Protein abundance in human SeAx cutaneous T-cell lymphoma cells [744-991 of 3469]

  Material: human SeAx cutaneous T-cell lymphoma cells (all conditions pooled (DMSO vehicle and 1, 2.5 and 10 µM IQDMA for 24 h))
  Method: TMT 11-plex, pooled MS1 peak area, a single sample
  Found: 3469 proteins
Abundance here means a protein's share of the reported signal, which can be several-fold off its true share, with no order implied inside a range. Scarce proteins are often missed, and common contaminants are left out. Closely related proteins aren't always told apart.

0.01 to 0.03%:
gene name,protein id
ACAT1,P24752
ACOT7,O00154
ACSL4,O60488
ADK,P55263
AIFM1,O95831
AIP,O00170
AK4,P27144
ALYREF,Q86V81
ANXA11,P50995
APEH,P13798
APMAP,Q9HDC9
ARGLU1,Q9NWB6
ARPC1B,O15143
ARPC3,O15145
ARPC4,P59998
ARPC5,O15511
ATP6V1B2,P21281
ATP6V1E1,P36543
ATXN2L,Q8WWM7
BAG2,O95816
BAG6,P46379
BCAT1,P54687
BCCIP,Q9P287
BLMH,Q13867
BPNT1,O95861
BRIX1,Q8TDN6
CAPNS1,P04632
CCAR2,Q8N163
CCDC91,Q7Z6B0
CDC5L,Q99459
CHCHD3,Q9NX63
CIP2A,Q8TCG1
CIRBP,Q14011
CNOT1,A5YKK6
CNPY3,Q9BT09
COPB2,P35606
COPE,O14579
COPS2,P61201
COX6C,P09669
CPNE1,Q99829
CPSF6,Q16630
CYB5B,O43169
CYC1,P08574
DBNL,Q9UJU6
DCTN1,Q14203
DDT,P30046
DDX18,Q9NVP1
DDX23,Q9BUQ8
DHX30,Q7L2E3
DLST,P36957
DNAJB1,P25685
DNAJB11,Q9UBS4
DNAJC9,Q8WXX5
DNM2,P50570
DPF2,Q92785
DPY30,Q9C005
ECI1,P42126
EFHD2,Q96C19
EIF4E,P06730
EIF4G2,P78344
EIF5,P55010
EIF6,P56537
ERO1A,Q96HE7
ESD,P10768
FARSB,Q9NSD9
FAU,P62861
FKBP1A,P62942
FKBP3,Q00688
FLII,Q13045
FUS,P35637
G3BP2,Q9UN86
GFM1,Q96RP9
GNAS,Q5JWF2
GOLGA3,Q08378
GOT1,P17174
GPATCH8,Q9UKJ3
GRWD1,Q9BQ67
GSTK1,Q9Y2Q3
H3-7,Q5TEC6
HDGFL2,Q7Z4V5
HEXA,P06865
HLA-C,P10321
HMGN1,P05114
HMGN2,P05204
HP1BP3,Q5SSJ5
HSD17B12,Q53GQ0
IDH3A,P50213
IFI35,P80217
IGF2R,P11717
IKZF3,Q9UKT9
IMPA1,P29218
INPP1,P49441
ISG15,P05161
ISOC1,Q96CN7
ITPA,Q9BY32
JUNB,P17275
KDM2A,Q9Y2K7
LASP1,Q14847
LBR,Q14739
LIG1,P18858
LMNB2,Q03252
LSM7,Q9UK45
LUC7L3,O95232
LYAR,Q9NX58
LYPLA1,O75608
LYPLA2,O95372
M6PR,P20645
MACF1,Q9UPN3
METAP2,P50579
MOGS,Q13724
MRPL12,P52815
MRPL37,Q9BZE1
MSH6,P52701
MT-CO2,P00403
MTHFD2,P13995
MTREX,P42285
MYG1,Q9HB07
NAA10,P41227
NAT10,Q9H0A0
NAXE,Q8NCW5
NDUFA9,Q16795
NEDD8,Q15843
NMI,Q13287
NOMO1,Q15155
NOMO2,Q5JPE7
NOMO3,P69849
NPLOC4,Q8TAT6
NUCB2,P80303
NUP50,Q9UKX7
OAT,P04181
OXSR1,O95747
PACSIN2,Q9UNF0
PCMT1,P22061
PDCL3,Q9H2J4
PDHA1,P08559
PDHB,P11177
PFAS,O15067
PFDN1,O60925
PFDN4,Q9NQP4
PFKL,P17858
PGM1,P36871
PHGDH,O43175
PITRM1,Q5JRX3
PLXNB2,O15031
PMVK,Q15126
PNN,Q9H307
PNP,P00491
PPID,Q08752
PPIH,O43447
PRKAR2A,P13861
PRMT5,O14744
PRPF4,O43172
PRPF6,O94906
PSAP,P07602
PSMB10,P40306
PSMB2,P49721
PSPC1,Q8WXF1
RAB8A,P61006
RBBP7,Q16576
RBM25,P49756
RBM3,P98179
RCN1,Q15293
RFC4,P35249
RHOA,P61586
RNPEP,Q9H4A4
RNPS1,Q15287
RPA3,P35244
RPL35,P42766
RPN2,P04844
RPRD1B,Q9NQG5
RPS27,P42677
RRBP1,Q9P2E9
SAE1,Q9UBE0
SAFB,Q15424
SCP2,P22307
SEC22B,O75396
SERPINB6,P35237
SERPINB9,P50453
SF1,Q15637
SFXN1,Q9H9B4
SLC1A5,Q15758
SLC27A2,O14975
SNRPA,P09012
SNRPA1,P09661
SNU13,P55769
SQOR,Q9Y6N5
SRP72,O76094
SRRM1,Q8IYB3
SRSF11,Q05519
SRSF9,Q13242
SSBP1,Q04837
SUPT5H,O00267
TARDBP,Q13148
TCEA1,P23193
TMED10,P49755
TMPO,P42166
TNFRSF8,P28908
TPD52L2,O43399
TUBB4B,P68371
TXLNA,P40222
TXNDC17,Q9BRA2
U2AF1,Q01081
U2AF1L5,P0DN76
UBA6,A0AVT1
UBE2M,P61081
UBE2V2,Q15819
UBR4,Q5T4S7
UMPS,P11172
UQCRFS1,P47985
USP7,Q93009
WDR11,Q9BZH6
WDR12,Q9GZL7
XPO5,Q9HAV4
YBX1,P67809
ZC3H11A,O75152
ZNF207,O43670

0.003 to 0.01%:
symbol,protein id
ACSL1,P33121
ATL3,Q6DD88
BST2,Q10589
CBR3,O75828
CCDC124,Q96CT7
CD59,P13987
CELF1,Q92879
COPG1,Q9Y678
CORO1C,Q9ULV4
GNL3,Q9BVP2
H2AB2,P0C5Z0
ICAM1,P05362
IDE,P14735
MCTS1,Q9ULC4
NDUFAB1,O14561
NDUFS1,P28331
NDUFS3,O75489
NMT1,P30419
PCK2,Q16822
PDCD6,O75340
PGM2,Q96G03
PRRC2C,Q9Y520
RAB14,P61106
RPA2,P15927
SLIRP,Q9GZT3
SNRPG,P62308
SNRPGP15,A8MWD9
SRA1,Q9HD15
UFC1,Q9Y3C8
VRK1,Q99986
XPOT,O43592
ZMPSTE24,O75844